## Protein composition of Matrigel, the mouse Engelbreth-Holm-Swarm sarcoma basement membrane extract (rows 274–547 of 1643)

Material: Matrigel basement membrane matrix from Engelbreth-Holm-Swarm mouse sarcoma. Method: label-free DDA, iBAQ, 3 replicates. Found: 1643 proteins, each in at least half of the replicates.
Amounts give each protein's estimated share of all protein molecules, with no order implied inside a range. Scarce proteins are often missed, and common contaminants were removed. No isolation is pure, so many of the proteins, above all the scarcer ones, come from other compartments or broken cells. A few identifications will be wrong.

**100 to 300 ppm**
Acbd3 [Q8BMP6]: annotated in: Golgi and mitochondrion; Acp1 [Q9D358]: annotated in: cytoplasm; Actr1a/Actr1b [P61164]: annotated in: cytoplasm and cytoskeleton; Actr3/Actr3b [Q99JY9]: annotated in: cytoplasm and cytoskeleton; Agfg1 [Q8K2K6]: annotated in: nucleus and cytoplasmic vesicle; Ambp [Q07456]: annotated in: secreted and endoplasmic reticulum; Ampd2 [Q9DBT5]; Anxa11 [P97384]: annotated in: cytoplasm and melanosome; Anxa7 [Q07076]; Ap1b1 [O35643]: annotated in: cytoplasmic vesicle and clathrin-coated vesicle membrane; Ap2b1 [Q9DBG3]: annotated in: cell membrane and membrane.
Apcs [P12246]: annotated in: secreted; Aplp2 [Q06335]: annotated in: cell membrane and nucleus; Arpc3 [Q9JM76]: annotated in: cytoplasm and cytoskeleton; Bmper [Q8CJ69]: annotated in: secreted; Capzb [P47757]: annotated in: cytoplasm and cytoskeleton; Ccar1 [Q8CH18]: annotated in: cytoplasm and perinuclear region; Cct2 [P80314]: annotated in: cytoplasm; Cct3 [P80318]: annotated in: cytoplasm; Cct5 [P80316]: annotated in: cytoplasm and cytoskeleton; Cct6a/Cct6b [P80317]: annotated in: cytoplasm; Cct7 [P80313]: annotated in: cytoplasm.
Cct8 [P42932]: annotated in: cytoplasm and cytoskeleton; Cfl1/Cfl2/Dstn [P18760]: annotated in: nucleus and cytoplasm; Ckb [Q04447]: annotated in: cytoplasm and cytosol; Cnot2 [Q8C5L3]: annotated in: cytoplasm and nucleus; Cnot9 [Q9JKY0]: annotated in: nucleus and cytoplasm; Copb2 [O55029]: annotated in: cytoplasm and cytosol; Cops5 [O35864]: annotated in: cytoplasm and cytosol; Cox6a1 [P43024]: annotated in: mitochondrion; Cpsf7 [Q8BTV2]: annotated in: nucleus and cytoplasm; Crip2 [Q9DCT8]; Cs [Q9CZU6]: annotated in: mitochondrion.
Cstf2/Cstf2t [Q8BIQ5]: annotated in: nucleus; Ctsa [P16675]: annotated in: lysosome; Ctsd [P18242]: annotated in: lysosome and melanosome; Dazap1 [Q9JII5]: annotated in: cytoplasm and nucleus; Dcp1a [Q91YD3]: annotated in: cytoplasm and p-body; Dctn2 [Q99KJ8]: annotated in: cytoplasm and cytoskeleton; Dlat [Q8BMF4]: annotated in: mitochondrion; Dlst [Q9D2G2]: annotated in: mitochondrion and nucleus; Dnaja1 [P63037]: annotated in: membrane and cytoplasm; Dnajb1 [Q9QYJ3]: annotated in: cytoplasm and nucleus; Dnpep [Q9Z2W0]: annotated in: cytoplasm.
Dync1h1 [Q9JHU4]: annotated in: cytoplasm and cytoskeleton; Eef1b [O70251]; Eftud2 [O08810]: annotated in: nucleus; Ehd1/Ehd4 [Q9WVK4]: annotated in: recycling endosome membrane and early endosome membrane; Eif4a3 [Q91VC3]: annotated in: nucleus and cytoplasm; Eif5a2/Eif5a [Q8BGY2]: annotated in: cytoplasm and nucleus; Epn2 [Q8CHU3]: annotated in: cytoplasm; Etfb [Q9DCW4]: annotated in: mitochondrion; Etfdh [Q921G7]: annotated in: mitochondrion; Ewsr1 [Q61545]: annotated in: nucleus and cytoplasm; Fbl [P35550]: annotated in: nucleus and nucleolus.
Fip1l1 [Q9D824]: annotated in: nucleus; Fkbp4 [P30416]: annotated in: cytoplasm and cytosol; Flna [Q8BTM8]: annotated in: cytoplasm and cell cortex; Flnb [Q80X90]: annotated in: cytoplasm and cell cortex; Fubp3 [A2AJ72]; Gadd45gip1 [Q9CR59]: annotated in: mitochondrion and nucleus; Galk1 [Q9R0N0]; Glipr2 [Q9CYL5]: annotated in: Golgi; Golga2 [Q921M4]: annotated in: Golgi and endoplasmic reticulum; Grb2 [Q60631]: annotated in: nucleus and cytoplasm; Gtpbp4 [Q99ME9]: annotated in: nucleus and nucleolus.
Hgs [Q99LI8]: annotated in: cytoplasm and early endosome membrane; Hmgb2 [P30681]: annotated in: nucleus and chromosome; Hnrnpa1 [P49312]: annotated in: nucleus and cytoplasm; Hnrnpab [Q99020]: annotated in: nucleus and cytoplasm; Hnrnpd [Q60668]: annotated in: nucleus and cytoplasm; Hnrnpu [Q8VEK3]: annotated in: nucleus and chromosome; Hpx [Q91X72]: annotated in: secreted; Hrg [Q9ESB3]: annotated in: secreted; Hsp90aa1 [P07901]: annotated in: nucleus and cytoplasm; Hyou1 [Q9JKR6]: annotated in: endoplasmic reticulum; Idh3a [Q9D6R2]: annotated in: mitochondrion.
Ighg3 [P03987]: annotated in: cell membrane and secreted; Igkv3-7 [P01674]; Itsn1 [Q9Z0R4]: annotated in: endomembrane system and synapse; Kng2 [Q6S9I0]; Lama2 [Q60675]: annotated in: secreted and extracellular space; Lama4 [P97927]: annotated in: secreted and extracellular space; Lars1 [Q8BMJ2]: annotated in: cytoplasm; Lmnb2 [P21619]: annotated in: nucleus; Lpp [Q8BFW7]: annotated in: nucleus and cytoplasm; Lyz2/Lyz1 [P08905]: annotated in: secreted; Mars1 [Q68FL6]: annotated in: cytoplasm and cytosol.
Mbnl1 [Q9JKP5]: annotated in: nucleus and cytoplasm; Mif [P34884]: annotated in: secreted and cytoplasm; Mrpl12 [Q9DB15]: annotated in: mitochondrion; Mrpl27 [Q99N92]: annotated in: mitochondrion; Mtfr1l [Q9CWE0]: annotated in: mitochondrion; Mvp [Q9EQK5]: annotated in: cytoplasm and nucleus; Nap1l1/Nap1l4 [P28656]: annotated in: nucleus and cytoplasm; Ncl [P09405]: annotated in: nucleus and nucleolus; Ncoa5 [Q91W39]: annotated in: nucleus; Ndufa2 [Q9CQ75]: annotated in: mitochondrion; Ndufa4 [Q62425]: annotated in: mitochondrion.
Ndufa5 [Q9CPP6]: annotated in: mitochondrion; Nop56 [Q9D6Z1]: annotated in: nucleus and nucleolus; Npm1 [Q61937]: annotated in: nucleus and nucleolus; Nup153 [E9Q3G8]: annotated in: nucleus and nuclear pore complex; Nup98 [Q6PFD9]: annotated in: nucleus and nuclear pore complex; P4ha2 [Q60716]: annotated in: endoplasmic reticulum; Pabpc4 [Q91YZ8]; Pcbp2 [Q61990]: annotated in: nucleus and cytoplasm; Pdia4 [P08003]: annotated in: endoplasmic reticulum and melanosome; Pga5 [Q9D106]: annotated in: secreted; Picalm [Q7M6Y3]: annotated in: cell membrane and membrane.
Plec [Q9QXS1]: annotated in: cytoplasm and cytoskeleton; Plg [P20918]: annotated in: secreted; Ppib [P24369]: annotated in: endoplasmic reticulum and melanosome; Ppil1 [Q9D0W5]: annotated in: nucleus; Ppp2r2a/Ppp2r2d/Ppp2r2b [Q6P1F6]; Prdx4 [O08807]: annotated in: cytoplasm and endoplasmic reticulum; Psap [Q61207]: annotated in: secreted and lysosome; Psmd7 [P26516]; Pzp [Q61838]: annotated in: secreted; Qars1 [Q8BML9]: annotated in: cytoplasm and cytosol; Rab7a [P51150]: annotated in: cytoplasmic vesicle and phagosome membrane.
Raver1 [Q9CW46]: annotated in: nucleus and cytoplasm; Rbbp7/Rbbp4 [Q60973]: annotated in: nucleus; Rbm12 [Q8R4X3]: annotated in: nucleus; Rbm7 [Q9CQT2]: annotated in: nucleus and nucleoplasm; Rbms2 [Q8VC70]: annotated in: nucleus; Rcn3 [Q8BH97]: annotated in: endoplasmic reticulum; Rhoa/Rhoc [Q9QUI0]: annotated in: cell membrane and cytoplasm; Riox1 [Q9JJF3]: annotated in: nucleus and nucleolus; Rpl23a [P62751]: annotated in: cytoplasm and nucleus; Rpl30 [P62889]: annotated in: cytoplasm; Rpl31 [P62900]: annotated in: cytoplasm.
Rpl35a [O55142]: annotated in: cytoplasm; Rps10 [P63325]: annotated in: cytoplasm and nucleus; Rps15a [P62245]: annotated in: cytoplasm and nucleus; Rps28 [P62858]: annotated in: cytoplasm and cytosol; Rps7 [P62082]: annotated in: cytoplasm and cytoskeleton; Safb [D3YXK2]: annotated in: nucleus; Sall4 [Q8BX22]: annotated in: cytoplasm and nucleus; Scp2 [P32020]: annotated in: cytoplasm and peroxisome; Sdhb [Q9CQA3]: annotated in: mitochondrion; Sec13 [Q9D1M0]: annotated in: cytoplasmic vesicle and copii-coated vesicle membrane; Sec23b [Q9D662]: annotated in: cytoplasmic vesicle and copii-coated vesicle membrane.
Sec23ip [Q6NZC7]: annotated in: cytoplasmic vesicle and copii-coated vesicle membrane; Sec24d [Q6NXL1]; Serpina1b [P22599]: annotated in: secreted; Serpina1e [Q00898]: annotated in: secreted; Serpina3n/Serpina3g/Serpina3c/… [Q91WP6]: annotated in: secreted; Sf1 [Q64213]: annotated in: nucleus; Sf3a2 [Q62203]: annotated in: nucleus; Snrnp70 [Q62376]: annotated in: nucleus and nucleoplasm; Snrpa [Q62189]: annotated in: nucleus; Snrpd1 [P62315]: annotated in: cytoplasm and cytosol; Snrpn/Snrpb [P63163]: annotated in: nucleus.
Sox17 [Q61473]: annotated in: nucleus; Sox7 [P40646]: annotated in: nucleus and cytoplasm; Ss18 [Q62280]: annotated in: nucleus; Stip1 [Q60864]: annotated in: cytoplasm and nucleus; Tap2 [P36371]: annotated in: endoplasmic reticulum; Tcp1 [P11983]: annotated in: cytoplasm and cytosol; Tf [Q921I1]: annotated in: secreted; Tfg [Q9Z1A1]; Tial1/Tia1 [P70318]: annotated in: nucleus and cytoplasm; Timm13 [P62075]: annotated in: mitochondrion; Tmpo [Q61029]: annotated in: nucleus and chromosome.
Tollip [Q9QZ06]: annotated in: cytoplasm and endosome; Tpi1 [P17751]: annotated in: cytoplasm; Tra2b [P62996]: annotated in: nucleus; Trim28 [Q62318]: annotated in: nucleus; Tsg101 [Q61187]: annotated in: cytoplasm and early endosome membrane; Tufm [Q8BFR5]: annotated in: mitochondrion; Ubl4a [P21126]: annotated in: cytoplasm and cytosol; Ubqln1 [Q8R317]: annotated in: nucleus and cytoplasm; Ubqln2 [Q9QZM0]: annotated in: cytoplasm and nucleus; Ufd1 [P70362]: annotated in: nucleus and cytoplasm; Uggt1 [Q6P5E4]: annotated in: endoplasmic reticulum.
Upf1 [Q9EPU0]: annotated in: cytoplasm and p-body; Uqcrc2 [Q9DB77]: annotated in: mitochondrion; Vcam1 [P29533]: annotated in: cell membrane and secreted; Vcl [Q64727]: annotated in: cell membrane and cell junction; Vps29 [Q9QZ88]: annotated in: cytoplasm and membrane; Vps37c [Q8R105]: annotated in: late endosome membrane; Wars1 [P32921]: annotated in: cytoplasm; Wdr5 [P61965]: annotated in: nucleus; Ybx1/Ybx2/Ybx3 [P62960]: annotated in: cytoplasm and nucleus; Ywhae [P62259]: annotated in: nucleus and cytoplasm; Ywhaq [P68254]: annotated in: cytoplasm.

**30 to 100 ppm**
Acaa1a/Acaa1b [Q921H8]: annotated in: peroxisome; Acadl [P51174]: annotated in: mitochondrion; Aco2 [Q99KI0]: annotated in: mitochondrion; Actr2 [P61161]: annotated in: cytoplasm and cytoskeleton; Aifm1 [Q9Z0X1]: annotated in: mitochondrion and cytoplasm; Aimp2 [Q8R010]: annotated in: cytoplasm and cytosol; Akap8 [Q9DBR0]: annotated in: nucleus and nucleolus; Aldh18a1 [Q9Z110]: annotated in: mitochondrion; Alyref2/Alyref [Q9JJW6]: annotated in: nucleus and cytoplasm; Apoa4 [P06728]: annotated in: secreted; Arid1b [E9Q4N7]: annotated in: nucleus; Atp5pf [P97450]: annotated in: mitochondrion; C4b [P01029]: annotated in: secreted and cell surface; Caprin1 [Q60865]: annotated in: cytoplasm and cytoplasmic ribonucleoprotein granule.
Cbx3/Cbx1 [P23198]: annotated in: nucleus; Ccdc6 [D3YZP9]: annotated in: cytoplasm and cytoskeleton; Colgalt1 [Q8K297]: annotated in: endoplasmic reticulum; Cope [O89079]: annotated in: cytoplasm and Golgi; Cops4 [O88544]: annotated in: cytoplasm and nucleus; Cops8 [Q8VBV7]: annotated in: cytoplasm and nucleus; Dcaf7 [P61963]: annotated in: cytoplasm and nucleus; Dync1li1 [Q8R1Q8]: annotated in: cytoplasm and chromosome; Efemp2 [Q9WVJ9]: annotated in: secreted and extracellular space; Eif2s3x/Eif2s3y [Q9Z0N1]: annotated in: cytoplasm and cytosol; Eif3a [P23116]: annotated in: cytoplasm and cytoskeleton; Eif3c [Q8R1B4]: annotated in: cytoplasm; Eif3h [Q91WK2]: annotated in: cytoplasm; Eif4a1/Eif4a2 [P60843]: annotated in: cytoplasm and perinuclear region.
Etfa [Q99LC5]: annotated in: mitochondrion; Fam136a [Q9CR98]; Farsa [Q8C0C7]: annotated in: cytoplasm; Fetub [Q9QXC1]: annotated in: secreted; Foxa2 [P35583]: annotated in: nucleus and cytoplasm; Golga3 [P55937]: annotated in: cytoplasm and Golgi; Got2 [P05202]: annotated in: mitochondrion and cell membrane; Gpx4 [O70325]: annotated in: mitochondrion and cytoplasm; Hebp1 [Q9R257]: annotated in: cytoplasm; Hmox1 [P14901]: annotated in: endoplasmic reticulum; Idh2 [P54071]: annotated in: mitochondrion; Itih1 [Q61702]: annotated in: secreted; Itih3 [Q61704]: annotated in: secreted; Lrp2 [A2ARV4]: annotated in: apical cell membrane and endosome lumen.
Manf [Q9CXI5]: annotated in: secreted and endoplasmic reticulum; Mapk3 [Q63844]: annotated in: cytoplasm and nucleus; Mbnl2 [Q8C181]: annotated in: nucleus and cytoplasm; Mef2d [Q63943]: annotated in: nucleus; Mrpl15 [Q9CPR5]: annotated in: mitochondrion; Myh10 [Q61879]: annotated in: cell projection and lamellipodium; Ndufs1 [Q91VD9]: annotated in: mitochondrion; Ndufs2 [Q91WD5]: annotated in: mitochondrion; Ndufs3 [Q9DCT2]: annotated in: mitochondrion; Nedd4 [P46935]: annotated in: cytoplasm and nucleus; Nup93 [Q8BJ71]: annotated in: nucleus and nuclear pore complex; Ogdh [Q60597]: annotated in: mitochondrion and nucleus; P3h4 [Q8K2B0]: annotated in: endoplasmic reticulum; Pdcd6 [P12815]: annotated in: endoplasmic reticulum and cytoplasmic vesicle.
Pgam1/Pgam2 [Q9DBJ1]; Pgam5 [Q8BX10]: annotated in: mitochondrion; Phgdh [Q61753]; Poldip3 [Q8BG81]: annotated in: nucleus and cytoplasm; Ppp2r1a [Q76MZ3]: annotated in: cytoplasm and nucleus; Prcc [Q9EQC8]; Prps1/Prps2 [Q9D7G0]; Psmd11 [Q8BG32]; Psmd14 [O35593]; Psmd3 [P14685]; Psmd6 [Q99JI4]; Qtrt1 [Q9JMA2]: annotated in: cytoplasm and mitochondrion; Raly [Q64012]: annotated in: nucleus; Rbm10 [Q99KG3]: annotated in: nucleus.
Rbm39 [Q8VH51]: annotated in: nucleus; Rbmxl1 [Q91VM5]: annotated in: nucleus; Rps27a/Ubb/Ubc [P62983]: annotated in: cytoplasm and nucleus; Sdf2 [Q9DCT5]: annotated in: secreted; Serpina1d [Q00897]: annotated in: secreted; Sf3a3 [Q9D554]: annotated in: nucleus; Sh3glb1 [Q9JK48]: annotated in: cytoplasm and Golgi; Slc4a1 [P04919]: annotated in: cell membrane and basolateral cell membrane; Sltm [Q8CH25]: annotated in: nucleus; Sparcl1 [P70663]: annotated in: secreted and extracellular space; Srsf2 [Q62093]: annotated in: nucleus and nucleoplasm; Suclg2 [Q9Z2I8]: annotated in: mitochondrion; Tcerg1/Tcerg1l [Q8CGF7]: annotated in: nucleus; Timm8a1/Timm8a2 [Q9WVA2]: annotated in: mitochondrion.
Uba1/Uba1y [Q02053]: annotated in: cytoplasm and mitochondrion; Vars1 [Q9Z1Q9]; Ythdf3 [Q8BYK6]: annotated in: cytoplasm and cytosol.